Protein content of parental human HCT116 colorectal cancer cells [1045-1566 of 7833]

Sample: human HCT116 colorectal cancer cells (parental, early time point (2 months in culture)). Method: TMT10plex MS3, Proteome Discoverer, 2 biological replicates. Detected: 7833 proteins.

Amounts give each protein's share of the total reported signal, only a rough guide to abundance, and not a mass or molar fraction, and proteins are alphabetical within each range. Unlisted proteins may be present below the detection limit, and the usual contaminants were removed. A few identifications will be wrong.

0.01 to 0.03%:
Symbol	Description
AARSD1	Alanyl-tRNA editing protein Aarsd1
ABCD3	ATP-binding cassette sub-family D member 3
ABCF3	ATP-binding cassette sub-family F member 3
ABHD10	Palmitoyl-protein thioesterase ABHD10, mitochondrial
ACOT7	Cytosolic acyl coenzyme A thioester hydrolase
ACSL4	Long-chain-fatty-acid--CoA ligase 4
ACSL5	Long-chain-fatty-acid--CoA ligase 5
ADIRF	Adipogenesis regulatory factor
ADK	Adenosine kinase
ADSS2	Adenylosuccinate synthetase isozyme 2
AFG2A	ATPase family gene 2 protein homolog A
AGFG1	Arf-GAP domain and FG repeat-containing protein 1
AIMP2	Aminoacyl tRNA synthase complex-interacting multifunctional protein 2
AK3	GTP:AMP phosphotransferase AK3, mitochondrial
AK4	Adenylate kinase 4, mitochondrial
AKAP9	A-kinase anchor protein 9
AKR1A1	Aldo-keto reductase family 1 member A1
AKR1B1	Aldo-keto reductase family 1 member B1
ALCAM	CD166 antigen
ALDH1B1	Aldehyde dehydrogenase X, mitochondrial
ALYREF	THO complex subunit 4
ANXA4	Annexin A4
ANXA7	Annexin A7
AP1B1	AP-1 complex subunit beta-1
ARFGAP2	ADP-ribosylation factor GTPase-activating protein 2
ARHGEF1	Rho guanine nucleotide exchange factor 1
ARIH1	E3 ubiquitin-protein ligase ARIH1
ARPC1B	Actin-related protein 2/3 complex subunit 1B
ARPC2	Actin-related protein 2/3 complex subunit 2
ARPC3	Actin-related protein 2/3 complex subunit 3
ASH2L	Set1/Ash2 histone methyltransferase complex subunit ASH2
ASS1	Argininosuccinate synthase
ATAD2	ATPase family AAA domain-containing protein 2
ATP13A1	Endoplasmic reticulum transmembrane helix translocase
ATP1B3	Sodium/potassium-transporting ATPase subunit beta-3
ATP2B1	Plasma membrane calcium-transporting ATPase 1
ATP5PB	ATP synthase peripheral stalk subunit b, mitochondrial
ATP5PF	ATP synthase peripheral stalk subunit F6, mitochondrial
ATRX	Transcriptional regulator ATRX
ATXN2	Ataxin-2
BAG3	BAG family molecular chaperone regulator 3
BAIAP2L1	BAR/IMD domain-containing adapter protein 2-like 1
BIRC6	Dual E2 ubiquitin-conjugating enzyme/E3 ubiquitin-protein ligase BIRC6
BLMH	Bleomycin hydrolase
BPNT1	3'(2'),5'-bisphosphate nucleotidase 1
BRIX1	Ribosome biogenesis protein BRX1 homolog
BTAF1	TATA-binding protein-associated factor 172
BUB1B	Mitotic checkpoint serine/threonine-protein kinase BUB1 beta
BYSL	Bystin
C1QBP	Complement component 1 Q subcomponent-binding protein, mitochondrial
C9orf78	Splicing factor C9orf78
CA2	Carbonic anhydrase 2
CALD1	Caldesmon
CAPNS1	Calpain small subunit 1
CAPZA1	F-actin-capping protein subunit alpha-1
CARM1	Histone-arginine methyltransferase CARM1
CAVIN1	Caveolae-associated protein 1
CBX5	Chromobox protein homolog 5
CCDC124	Coiled-coil domain-containing protein 124
CCDC137	Coiled-coil domain-containing protein 137
CCDC47	PAT complex subunit CCDC47
CCDC6	Coiled-coil domain-containing protein 6
CCDC86	Coiled-coil domain-containing protein 86
CCNT1	Cyclin-T1
CDC40	Pre-mRNA-processing factor 17
CDCP1	CUB domain-containing protein 1
CDK12	Cyclin-dependent kinase 12
CDK5RAP3	CDK5 regulatory subunit-associated protein 3
CDV3	Protein CDV3 homolog
CEP131	Centrosomal protein of 131 kDa
CEP170	Centrosomal protein of 170 kDa
CHAMP1	Chromosome alignment-maintaining phosphoprotein 1
CHCHD3	MICOS complex subunit MIC19
CHD1	Chromodomain-helicase-DNA-binding protein 1
CHMP1A	Charged multivesicular body protein 1a
CHMP4B	Charged multivesicular body protein 4b
CIAPIN1	Anamorsin
CIP2A	Protein CIP2A
CLASP1	CLIP-associating protein 1
CLTA	Clathrin light chain A
CNOT2	CCR4-NOT transcription complex subunit 2
CNP	2',3'-cyclic-nucleotide 3'-phosphodiesterase
COLGALT1	Procollagen galactosyltransferase 1
COPS2	COP9 signalosome complex subunit 2
COPS3	COP9 signalosome complex subunit 3
CORO1B	Coronin-1B
COX5A	Cytochrome c oxidase subunit 5A, mitochondrial
CPD	Carboxypeptidase D
CPSF6	Cleavage and polyadenylation specificity factor subunit 6
CPSF7	Cleavage and polyadenylation specificity factor subunit 7
CPT1A	Carnitine O-palmitoyltransferase 1, liver isoform
CPT2	Carnitine O-palmitoyltransferase 2, mitochondrial
CRYZ	Quinone oxidoreductase
CSK	Tyrosine-protein kinase CSK
CSNK1A1	Casein kinase I isoform alpha
CSNK2A2	Casein kinase II subunit alpha'
CSTF3	Cleavage stimulation factor subunit 3
CTNNBL1	Beta-catenin-like protein 1
CTSD	Cathepsin D
CUL4A	Cullin-4A
CWF19L1	CWF19-like protein 1
CYRIB	CYFIP-related Rac1 interactor B
DBI	Acyl-CoA-binding protein
DCAF13	DDB1- and CUL4-associated factor 13
DCPS	m7GpppX diphosphatase
DCTPP1	dCTP pyrophosphatase 1
DCXR	L-xylulose reductase
DDOST	Dolichyl-diphosphooligosaccharide--protein glycosyltransferase 48 kDa subunit
DDX31	ATP-dependent DNA helicase DDX31
DDX3X	ATP-dependent RNA helicase DDX3X
DDX41	Probable ATP-dependent RNA helicase DDX41
DDX52	Probable ATP-dependent RNA helicase DDX52
DECR1	2,4-dienoyl-CoA reductase [(3E)-enoyl-CoA-producing], mitochondrial
DHFR	Dihydrofolate reductase
DHX16	Pre-mRNA-splicing factor ATP-dependent RNA helicase DHX16
DHX37	Probable ATP-dependent RNA helicase DHX37
DHX38	Pre-mRNA-splicing factor ATP-dependent RNA helicase PRP16
DIMT1	Dimethyladenosine transferase
DIS3L2	DIS3-like exonuclease 2
DLG1	Disks large homolog 1
DLGAP5	Disks large-associated protein 5
DLST	Dihydrolipoyllysine-residue succinyltransferase component of 2-oxoglutarate dehydrogenase complex, mitochondrial
DNAJC13	DnaJ homolog subfamily C member 13
DNAJC2	DnaJ homolog subfamily C member 2
DNAJC3	DnaJ homolog subfamily C member 3
DNAJC9	DnaJ homolog subfamily C member 9
DNM2	Dynamin-2
DNMBP	Dynamin-binding protein
DPP9	Dipeptidyl peptidase 9
DRG1	Developmentally-regulated GTP-binding protein 1
DTYMK	Thymidylate kinase
DUT	Deoxyuridine 5'-triphosphate nucleotidohydrolase, mitochondrial
DYNC1I2	Cytoplasmic dynein 1 intermediate chain 2
EFHD2	EF-hand domain-containing protein D2
EGFR	Epidermal growth factor receptor
EHD1	EH domain-containing protein 1
EHD4	EH domain-containing protein 4
EIF1AX	Eukaryotic translation initiation factor 1A, X-chromosomal
EIF2B1	Translation initiation factor eIF2B subunit alpha
EIF6	Eukaryotic translation initiation factor 6
ELOB	Elongin-B
ELP1	Elongator complex protein 1
EMG1	Ribosomal RNA small subunit methyltransferase NEP1
ENAH	Protein enabled homolog
EPHX1	Epoxide hydrolase 1
EPS15L1	Epidermal growth factor receptor substrate 15-like 1
EPS8L2	Epidermal growth factor receptor kinase substrate 8-like protein 2
ERBIN	Erbin
ERC1	ELKS/Rab6-interacting/CAST family member 1
ERH	Enhancer of rudimentary homolog
ERI1	3'-5' exoribonuclease 1
ERLIN1	Erlin-1
ERO1A	ERO1-like protein alpha
ERP44	Endoplasmic reticulum resident protein 44
ESD	S-formylglutathione hydrolase
ESRP1	Epithelial splicing regulatory protein 1
ETFA	Electron transfer flavoprotein subunit alpha, mitochondrial
EVPL	Envoplakin
EWSR1	RNA-binding protein EWS
EXOSC7	Exosome complex component RRP42
FAF1	FAS-associated factor 1
FAF2	FAS-associated factor 2
FAM136A	Protein FAM136A
FASTKD2	FAST kinase domain-containing protein 2, mitochondrial
FDPS	Farnesyl pyrophosphate synthase
FDXR	NADPH:adrenodoxin oxidoreductase, mitochondrial
FHL2	Four and a half LIM domains protein 2
FIP1L1	Pre-mRNA 3'-end-processing factor FIP1
FTO	Alpha-ketoglutarate-dependent dioxygenase FTO
FXR2	RNA-binding protein FXR2
GAK	Cyclin-G-associated kinase
GALE	UDP-glucose 4-epimerase
GATAD2A	Transcriptional repressor p66-alpha
GATAD2B	Transcriptional repressor p66-beta
GCLC	Glutamate--cysteine ligase catalytic subunit
GDI1	Rab GDP dissociation inhibitor alpha
GEMIN4	Gem-associated protein 4
GIGYF2	GRB10-interacting GYF protein 2
GLO1	Lactoylglutathione lyase
GNL1	Guanine nucleotide-binding protein-like 1
GPATCH4	G patch domain-containing protein 4
GPHN	Gephyrin
GPKOW	G-patch domain and KOW motifs-containing protein
GPRIN1	G protein-regulated inducer of neurite outgrowth 1
GPS1	COP9 signalosome complex subunit 1
GRSF1	G-rich sequence factor 1
GTSF1	Gametocyte-specific factor 1
H1-0	Histone H1.0
H1-10	Histone H1.10
H1-4	Histone H1.4
H2AZ1	Histone H2A.Z
H2BC12	Histone H2B type 1-K
H2BC26	Histone H2B type 3-B
HBS1L	HBS1-like protein
HDAC1	Histone deacetylase 1
HERC2	E3 ubiquitin-protein ligase HERC2
HEXB	Beta-hexosaminidase subunit beta
HINT1	Adenosine 5'-monophosphoramidase HINT1
HM13	Signal peptide peptidase
HMBS	Porphobilinogen deaminase
HMGB3	High mobility group protein B3
HMGN1	Non-histone chromosomal protein HMG-14
HMGN2	Non-histone chromosomal protein HMG-17
HMMR	Hyaluronan mediated motility receptor
HMOX2	Heme oxygenase 2
HNRNPA0	Heterogeneous nuclear ribonucleoprotein A0
HNRNPF	Heterogeneous nuclear ribonucleoprotein F
HNRNPH3	Heterogeneous nuclear ribonucleoprotein H3
HNRNPLL	Heterogeneous nuclear ribonucleoprotein L-like
HOOK1	Protein Hook homolog 1
HPCAL1	Hippocalcin-like protein 1
HPRT1	Hypoxanthine-guanine phosphoribosyltransferase
HSD17B10	3-hydroxyacyl-CoA dehydrogenase type-2
HSD17B11	Estradiol 17-beta-dehydrogenase 11
IDH3B	Isocitrate dehydrogenase [NAD] subunit beta, mitochondrial
IDI1	Isopentenyl-diphosphate Delta-isomerase 1
ILK	Scaffold protein ILK
ILKAP	Integrin-linked kinase-associated serine/threonine phosphatase 2C
INTS1	Integrator complex subunit 1
ISOC1	Isochorismatase domain-containing protein 1
ISYNA1	Inositol-3-phosphate synthase 1
ITGA2	Integrin alpha-2
JPT2	Jupiter microtubule associated homolog 2
KIAA1671	Uncharacterized protein KIAA1671
KIF15	Kinesin-like protein KIF15
KIF23	Kinesin-like protein KIF23
KIF2A	Kinesin-like protein KIF2A
KIFBP	KIF-binding protein
KIFC1	Kinesin-like protein KIFC1
KLC2	Kinesin light chain 2
KRI1	Protein KRI1 homolog
KRR1	KRR1 small subunit processome component homolog
LACTB2	Endoribonuclease LACTB2
LARP4	La-related protein 4
LARP4B	La-related protein 4B
LARP7	La-related protein 7
LBR	Delta(14)-sterol reductase LBR
LGALS3	Galectin-3
LMAN2	Vesicular integral-membrane protein VIP36
LRPAP1	Alpha-2-macroglobulin receptor-associated protein
LRRC47	Leucine-rich repeat-containing protein 47
LSG1	Large subunit GTPase 1 homolog
LSR	Lipolysis-stimulated lipoprotein receptor
MACROH2A2	Core histone macro-H2A.2
MAD1L1	Mitotic spindle assembly checkpoint protein MAD1
MAGED2	Melanoma-associated antigen D2
MALT1	Mucosa-associated lymphoid tissue lymphoma translocation protein 1
MANF	Mesencephalic astrocyte-derived neurotrophic factor
MAP1S	Microtubule-associated protein 1S
MAPK1	Mitogen-activated protein kinase 1
MARCKSL1	MARCKS-related protein
MAT2B	Methionine adenosyltransferase 2 subunit beta
MBNL1	Muscleblind-like protein 1
ME1	NADP-dependent malic enzyme
ME2	NAD-dependent malic enzyme, mitochondrial
METAP1	Methionine aminopeptidase 1
MIPEP	Mitochondrial intermediate peptidase
MLEC	Malectin
MOGS	Mannosyl-oligosaccharide glucosidase
MPHOSPH10	U3 small nucleolar ribonucleoprotein protein MPP10
MPP7	MAGUK p55 subfamily member 7
MPRIP	Myosin phosphatase Rho-interacting protein
MPST	3-mercaptopyruvate sulfurtransferase
MRPL1	Large ribosomal subunit protein uL1m
MRPL11	Large ribosomal subunit protein uL11m
MRPL3	Large ribosomal subunit protein uL3m
MRPS5	Small ribosomal subunit protein uS5m
MRPS9	Small ribosomal subunit protein uS9m
MTAP	S-methyl-5'-thioadenosine phosphorylase
MYDGF	Myeloid-derived growth factor
MYL6	Myosin light polypeptide 6
NACA	Nascent polypeptide-associated complex subunit alpha, muscle-specific form
NAP1L1	Nucleosome assembly protein 1-like 1
NCAPH	Condensin complex subunit 2
NDC80	Kinetochore protein NDC80 homolog
NDUFA10	NADH dehydrogenase [ubiquinone] 1 alpha subcomplex subunit 10, mitochondrial
NDUFA9	NADH dehydrogenase [ubiquinone] 1 alpha subcomplex subunit 9, mitochondrial
NDUFAF2	NADH dehydrogenase [ubiquinone] 1 alpha subcomplex assembly factor 2
NELFB	Negative elongation factor B
NFXL1	NF-X1-type zinc finger protein NFXL1
NHLRC2	NHL repeat-containing protein 2
NIPBL	Nipped-B-like protein
NMT1	Glycylpeptide N-tetradecanoyltransferase 1
NOL7	U3 small nucleolar RNA-associated protein NOL7
NOL8	Nucleolar protein 8
NOP14	Nucleolar protein 14
NOSIP	Nitric oxide synthase-interacting protein
NPC2	NPC intracellular cholesterol transporter 2
NSUN5	28S rRNA (cytosine-C(5))-methyltransferase
NUDCD1	NudC domain-containing protein 1
NUDT21	Cleavage and polyadenylation specificity factor subunit 5
NUDT5	ADP-sugar pyrophosphatase
NUP214	Nuclear pore complex protein Nup214
NUP37	Nucleoporin Nup37
NUP85	Nuclear pore complex protein Nup85
NXF1	Nuclear RNA export factor 1
NXN	Nucleoredoxin
OAT	Ornithine aminotransferase, mitochondrial
OGDH	2-oxoglutarate dehydrogenase complex component E1
OGT	UDP-N-acetylglucosamine--peptide N-acetylglucosaminyltransferase 110 kDa subunit
P4HA1	Prolyl 4-hydroxylase subunit alpha-1
PABPN1	Polyadenylate-binding protein 2
PACSIN2	Protein kinase C and casein kinase substrate in neurons protein 2
PAF1	RNA polymerase II-associated factor 1 homolog
PAFAH1B1	Platelet-activating factor acetylhydrolase IB subunit beta
PAK1IP1	p21-activated protein kinase-interacting protein 1
PAPOLA	Poly(A) polymerase alpha
PARP4	Protein mono-ADP-ribosyltransferase PARP4
PBK	Lymphokine-activated killer T-cell-originated protein kinase
PCID2	PCI domain-containing protein 2
PCK2	Phosphoenolpyruvate carboxykinase [GTP], mitochondrial
PCMT1	Protein-L-isoaspartate(D-aspartate) O-methyltransferase
PCNP	PEST proteolytic signal-containing nuclear protein
PCYT2	Ethanolamine-phosphate cytidylyltransferase
PDE12	2',5'-phosphodiesterase 12
PDHA1	Pyruvate dehydrogenase E1 component subunit alpha, somatic form, mitochondrial
PDHB	Pyruvate dehydrogenase E1 component subunit beta, mitochondrial
PDLIM1	PDZ and LIM domain protein 1
PDS5B	Sister chromatid cohesion protein PDS5 homolog B
PDXDC1	Pyridoxal-dependent decarboxylase domain-containing protein 1
PFAS	Phosphoribosylformylglycinamidine synthase
PFDN5	Prefoldin subunit 5
PFKL	ATP-dependent 6-phosphofructokinase, liver type
PFN2	Profilin-2
PGLS	6-phosphogluconolactonase
PGM3	Phosphoacetylglucosamine mutase
PGP	Glycerol-3-phosphate phosphatase
PHF3	PHD finger protein 3
PHIP	PH-interacting protein
PLAA	Phospholipase A-2-activating protein
PLK1	Serine/threonine-protein kinase PLK1
PLXNB2	Plexin-B2
PM20D2	Xaa-Arg dipeptidase
PNP	Purine nucleoside phosphorylase
POLA1	DNA polymerase alpha catalytic subunit
POLD1	DNA polymerase delta catalytic subunit
POLE	DNA polymerase epsilon catalytic subunit A
POLR1A	DNA-directed RNA polymerase I subunit RPA1
POLR1B	DNA-directed RNA polymerase I subunit RPA2
PPFIBP1	Liprin-beta-1
PPIH	Peptidyl-prolyl cis-trans isomerase H
PPIL1	Peptidyl-prolyl cis-trans isomerase-like 1
PPME1	Protein phosphatase methylesterase 1
PPWD1	Peptidylprolyl isomerase domain and WD repeat-containing protein 1
PRKAR1A	cAMP-dependent protein kinase type I-alpha regulatory subunit
PRP4K	Serine/threonine-protein kinase PRP4 homolog
PRPF31	U4/U6 small nuclear ribonucleoprotein Prp31
PSMA2	Proteasome subunit alpha type-2
PSMA4	Proteasome subunit alpha type-4
PSMA5	Proteasome subunit alpha type-5
PSMB1	Proteasome subunit beta type-1
PSMB5	Proteasome subunit beta type-5
PSMB6	Proteasome subunit beta type-6
PSMB7	Proteasome subunit beta type-7
PSMD14	26S proteasome non-ATPase regulatory subunit 14
PSMD4	26S proteasome non-ATPase regulatory subunit 4
PSMD5	26S proteasome non-ATPase regulatory subunit 5
PSMD7	26S proteasome non-ATPase regulatory subunit 7
PSMD8	26S proteasome non-ATPase regulatory subunit 8
PSMD9	26S proteasome non-ATPase regulatory subunit 9
PSME2	Proteasome activator complex subunit 2
PSME3IP1	PSME3-interacting protein
PSME4	Proteasome activator complex subunit 4
PTBP1	Polypyrimidine tract-binding protein 1
PTCD3	Small ribosomal subunit protein mS39
PTGFRN	Prostaglandin F2 receptor negative regulator
PTK7	Inactive tyrosine-protein kinase 7
PUS7	Pseudouridylate synthase 7 homolog
PWP2	Periodic tryptophan protein 2 homolog
PXN	Paxillin
PYCR2	Pyrroline-5-carboxylate reductase 2
RAB10	Ras-related protein Rab-10
RAB14	Ras-related protein Rab-14
RAB18	Ras-related protein Rab-18
RAB35	Ras-related protein Rab-35
RAB3GAP1	Rab3 GTPase-activating protein catalytic subunit
RAB3GAP2	Rab3 GTPase-activating protein non-catalytic subunit
RABEP1	Rab GTPase-binding effector protein 1
RACGAP1	Rac GTPase-activating protein 1
RAD18	E3 ubiquitin-protein ligase RAD18
RAE1	mRNA export factor RAE1
RAI14	Ankycorbin
RBM15	RNA-binding protein 15
RBM19	Probable RNA-binding protein 19
RBM22	Pre-mRNA-splicing factor RBM22
RBM6	RNA-binding protein 6
RECQL	ATP-dependent DNA helicase Q1
REEP5	Receptor expression-enhancing protein 5
REPS1	RalBP1-associated Eps domain-containing protein 1
RFC2	Replication factor C subunit 2
RMDN1	Regulator of microtubule dynamics protein 1
RPL35	Large ribosomal subunit protein uL29
RPS20	Small ribosomal subunit protein uS10
RPS21	Small ribosomal subunit protein eS21
RPS23	Small ribosomal subunit protein uS12
RPS6KA3	Ribosomal protein S6 kinase alpha-3
RRP1B	Ribosomal RNA processing protein 1 homolog B
RRP9	U3 small nucleolar RNA-interacting protein 2
RRS1	Ribosome biogenesis regulatory protein homolog
RSF1	Remodeling and spacing factor 1
RUFY1	RUN and FYVE domain-containing protein 1
S100A13	Protein S100-A13
S100A14	Protein S100-A14
SAMHD1	Deoxynucleoside triphosphate triphosphohydrolase SAMHD1
SAP18	Histone deacetylase complex subunit SAP18
SARNP	SAP domain-containing ribonucleoprotein
SARS2	Serine--tRNA ligase, mitochondrial
SCAF11	Protein SCAF11
SCARB2	Lysosome membrane protein 2
SCFD1	Sec1 family domain-containing protein 1
SCRIB	Protein scribble homolog
SDF4	45 kDa calcium-binding protein
SEC13	Protein SEC13 homolog
SEH1L	Nucleoporin SEH1
SERPINB1	Leukocyte elastase inhibitor
SETD3	Actin-histidine N-methyltransferase
SFXN1	Sideroflexin-1
SH3GL1	Endophilin-A2
SKIC8	Superkiller complex protein 8
SLC12A2	Solute carrier family 12 member 2
SLC25A1	Tricarboxylate transport protein, mitochondrial
SLC25A22	Mitochondrial glutamate carrier 1
SLC25A24	Mitochondrial adenyl nucleotide antiporter SLC25A24
SLC25A5	ADP/ATP translocase 2
SLC4A1AP	Kanadaptin
SLIRP	SRA stem-loop-interacting RNA-binding protein, mitochondrial
SMARCAD1	SWI/SNF-related matrix-associated actin-dependent regulator of chromatin subfamily A containing DEAD/H box 1
SNCG	Gamma-synuclein
SNRPB	Small nuclear ribonucleoprotein-associated proteins B and B'
SNU13	NHP2-like protein 1
SNW1	SNW domain-containing protein 1
SNX1	Sorting nexin-1
SNX5	Sorting nexin-5
SORD	Sorbitol dehydrogenase
SPATS2	Spermatogenesis-associated serine-rich protein 2
SPATS2L	SPATS2-like protein
SPECC1L	Cytospin-A
SPEN	Msx2-interacting protein
SPR	Sepiapterin reductase
SRBD1	S1 RNA-binding domain-containing protein 1
SRI	Sorcin
SRP14	Signal recognition particle 14 kDa protein
SRRM1	Serine/arginine repetitive matrix protein 1
SRSF11	Serine/arginine-rich splicing factor 11
SRSF7	Serine/arginine-rich splicing factor 7
STAG2	Cohesin subunit SA-2
STT3B	Dolichyl-diphosphooligosaccharide--protein glycosyltransferase subunit STT3B
STUB1	E3 ubiquitin-protein ligase CHIP
SUCLG1	Succinate--CoA ligase [ADP/GDP-forming] subunit alpha, mitochondrial
SUN1	SUN domain-containing protein 1
SURF6	Surfeit locus protein 6
SYAP1	Synapse-associated protein 1
TACC3	Transforming acidic coiled-coil-containing protein 3
TAGLN2	Transgelin-2
TBCB	Tubulin-folding cofactor B
TBCD	Tubulin-specific chaperone D
TBL2	Transducin beta-like protein 2
TBRG4	FAST kinase domain-containing protein 4
TECR	Very-long-chain enoyl-CoA reductase
THUMPD1	THUMP domain-containing protein 1
THUMPD3	tRNA (guanine(6)-N(2))-methyltransferase THUMP3
THYN1	Thymocyte nuclear protein 1
TK1	Thymidine kinase, cytosolic
TKFC	Triokinase/FMN cyclase
TMA16	Translation machinery-associated protein 16
TMED10	Transmembrane emp24 domain-containing protein 10
TMEM214	Transmembrane protein 214
TNKS1BP1	182 kDa tankyrase-1-binding protein
TOR1AIP1	Torsin-1A-interacting protein 1
TRIP6	Thyroid receptor-interacting protein 6
TRMT1L	tRNA (guanine(27)-N(2))-dimethyltransferase
TRMT5	tRNA (guanine(37)-N(1))-methyltransferase
TSG101	Tumor susceptibility gene 101 protein
TSN	Translin
TSNAX	Translin-associated protein X
TTC1	Tetratricopeptide repeat protein 1
TUBB	Tubulin beta chain
TXLNA	Alpha-taxilin
TXLNG	Gamma-taxilin
TYMS	Thymidylate synthase
U2AF2	Splicing factor U2AF 65 kDa subunit
UACA	Uveal autoantigen with coiled-coil domains and ankyrin repeats
UBE2K	Ubiquitin-conjugating enzyme E2 K
UBE2L3	Ubiquitin-conjugating enzyme E2 L3
UBE2N	Ubiquitin-conjugating enzyme E2 N
UBE2T	Ubiquitin-conjugating enzyme E2 T
UBE3A	Ubiquitin-protein ligase E3A
UBFD1	Ubiquitin domain-containing protein UBFD1
UBLCP1	Ubiquitin-like domain-containing CTD phosphatase 1
UGP2	UTP--glucose-1-phosphate uridylyltransferase
UQCRB	Cytochrome b-c1 complex subunit 7
USP14	Ubiquitin carboxyl-terminal hydrolase 14
USP15	Ubiquitin carboxyl-terminal hydrolase 15
USP36	Ubiquitin carboxyl-terminal hydrolase 36
UTP11	Probable U3 small nucleolar RNA-associated protein 11
UTP18	U3 small nucleolar RNA-associated protein 18 homolog
UTP25	U3 small nucleolar RNA-associated protein 25 homolog
VAPB	Vesicle-associated membrane protein-associated protein B/C
VAT1	Synaptic vesicle membrane protein VAT-1 homolog
VPS26A	Vacuolar protein sorting-associated protein 26A
VPS29	Vacuolar protein sorting-associated protein 29
VPS4A	Vacuolar protein sorting-associated protein 4A
VPS4B	Vacuolar protein sorting-associated protein 4B
VRK1	Serine/threonine-protein kinase VRK1
VWA8	von Willebrand factor A domain-containing protein 8
WAPL	Wings apart-like protein homolog
WASF2	Actin-binding protein WASF2
WBP11	WW domain-binding protein 11
WDR33	pre-mRNA 3' end processing protein WDR33
WDR5	WD repeat-containing protein 5
WDR75	WD repeat-containing protein 75
XPO4	Exportin-4
YARS2	Tyrosine--tRNA ligase, mitochondrial
YBX3	Y-box-binding protein 3
YKT6	Synaptobrevin homolog YKT6
YME1L1	ATP-dependent zinc metalloprotease YME1L1
YY1	Transcriptional repressor protein YY1
ZC2HC1A	Zinc finger C2HC domain-containing protein 1A
ZC3H11A	Zinc finger CCCH domain-containing protein 11A
ZNF185	Zinc finger protein 185
ZPR1	Zinc finger protein ZPR1
ZRANB2	Zinc finger Ran-binding domain-containing protein 2